## RASEF Ras and EF-hand domain-containing protein, Homo sapiens

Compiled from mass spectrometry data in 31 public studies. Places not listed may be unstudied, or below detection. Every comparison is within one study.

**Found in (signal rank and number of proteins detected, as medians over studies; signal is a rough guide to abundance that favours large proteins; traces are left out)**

• pancreatic islets — #2200 of 4700 (1 study)
• sperm — #2700 of 5000 (1 study)
• pancreas — #3000 of 6200 (1 study)
• SU.86.86 cells — #3600 of 7900 (1 study)
• colon organoids — #3400 of 6800 (1 study)
• colon goblet cells — #3900 of 6800 (1 study)
• COR-L24 cells — #4500 of 8500 (1 study)
• HEK293 cells — #5100 of 10000 (2 studies, 5000 to 5200)
• iPSC-derived microglia — #4200 of 6500 (1 study)
• transplanted colon organoids — #4500 of 6700 (1 study)
• TT cells — #5000 of 8100 (1 study)
• exocrine pancreas — #4700 of 6700 (1 study)
• LNCaP cells — #5500 of 8800 (1 study)
• Calu-3 cells (Homo sapiens with Severe acute respiratory syndrome coronavirus 2) — #5100 of 7400 (1 study)
• LS180 cells — #6300 of 11000 (1 study)
• HCT116 cells — #6600 of 11000 (1 study)
• SK-MEL-28 cells — #7300 of 11000 (1 study)

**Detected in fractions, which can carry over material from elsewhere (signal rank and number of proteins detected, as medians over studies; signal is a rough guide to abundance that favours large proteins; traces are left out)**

• seminal plasma, extracellular vesicles — #250 of 2200 (1 study)

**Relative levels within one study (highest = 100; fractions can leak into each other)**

• SK-BR-3 cells 100, LCC2 cells 83, HCC70 cells 76, HCC1954 cells 74, down to HCC1569 cells 41
• HCC1419 cells 100, T47D cells 32, MCF7 cells 28, HCC1143 cells 27, down to CAL-51 cells 16
• SUM185PE cells 100, MDA-MB-468 cells 68, MDA-MB-453 cells 50, HCC1937 cells 48, down to BT-549 cells 32
• fractions of MDA-MB-231 cells: motile vesicles 100, small extracellular vesicles 84, blebbisomes 48, large extracellular vesicles 43

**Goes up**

• influenza A virus infection (18 h) vs mock — human A549 cells — 2.2x (n=3)
• 20 µM E2 vs untreated — human BT474 breast cancer cells — 2.1x (n=4)
• SDHA knockout vs control — human HEK293 cells — 2x (n=3)
• MLN4924 (2 µM, 24 h) vs DMSO — human HEK293T cells — 2.8x (n=3)
• MG132 vs DMSO in complete medium — human HEK293T cells — 2.5x (n=4)
• MLN4924 vs DMSO in complete medium — human HEK293T cells — 3x (n=4)
• MG132 vs DMSO in cysteine-free medium — human HEK293T cells — 3.5x (n=4)
• MLN4924 vs DMSO in cysteine-free medium — human HEK293T cells — 3.1x (n=4)
• LNCaP prostate cancer cells vs benign RWPE-1 cells, both in MEM — human LNCaP prostate cancer cells vs human RWPE-1 benign prostate epithelial cells — 2.9x (n=3)
• long-term estrogen-deprived (LTED) vs parental, both serum-starved and unstimulated — human MCF7 breast cancer cells — 2.5x (n=3)
• long-term estrogen-deprived (LTED) cells in their own estrogen-free medium vs parental cells in normal medium — human MCF7 breast cancer cells — 4.3x (n=3)
• tamoxifen-resistant (TAMR) cells with 4-hydroxytamoxifen vs parental cells in normal medium — human MCF7 breast cancer cells — 1.6x (n=3)
• long-term estrogen deprivation vs parental regular medium — human MCF7 breast cancer cells — 3.1x (n=3)

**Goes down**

• 22Rv1 prostate cancer cells vs benign RWPE-1 cells, both in MEM — human 22Rv1 prostate cancer cells vs human RWPE-1 benign prostate epithelial cells — quantified only in RWPE-1 MEM (n=3)
• gefitinib (48 h) vs untreated, both with control siRNA — human A431 epidermoid carcinoma cells — 1.5x (n=3)
• hypoxia (1% O2, 1 week) vs normoxia (21% O2) — human HEK293 wild-type cells — 1.8x (n=3)
• MARCHF6 knockout vs non-targeting control — human HEK293T cells — 2x (n=3)
• squamous cell carcinoma vs adenocarcinoma — early-stage non-small cell lung cancer tumours — 2x (n=32)
• large cell carcinoma vs adenocarcinoma — early-stage non-small cell lung cancer tumours — 1.5x (n=22)
• IFN-γ (24 h) vs no IFN-γ, both with PTP4A1 siRNA — human NCI-H1944 lung adenocarcinoma cells — 1.4x (n=3)
• IFN-γ (48 h) vs no IFN-γ, both with PTP4A1 siRNA — human NCI-H1944 lung adenocarcinoma cells — 1.6x (n=3)
• PC3 prostate cancer cells vs benign RWPE-1 cells, both in MEM — human PC3 prostate cancer cells vs human RWPE-1 benign prostate epithelial cells — quantified only in RWPE-1 MEM (n=3)

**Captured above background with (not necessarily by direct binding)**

• APEX2-ULK1-K46I vs APEX2 alone, both tethered to mitochondria — APEX2 proximity-labelling streptavidin pull-downs from human U2OS Flp-In T-REx cells expressing mitochondria-anchored FRB-FIS1 — 3.4x (n=3)

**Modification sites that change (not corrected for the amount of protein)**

• S377 phosphorylation (Q8IZ41): SARS-CoV-2 infection (24 h) vs mock — human A549-ACE2 cells — 2x lower (n=3)
• S377 phosphorylation (Q8IZ41): 10% serum (10 min) vs untreated — human ML-1 cells — 2.6x lower (n=4)
• S377 phosphorylation (Q8IZ41): ETC-159 (56 h) vs vehicle — orthotopic xenograft tumours of human HPAF-II pancreatic cancer cells in NSG mice — 1.9x higher (n=5)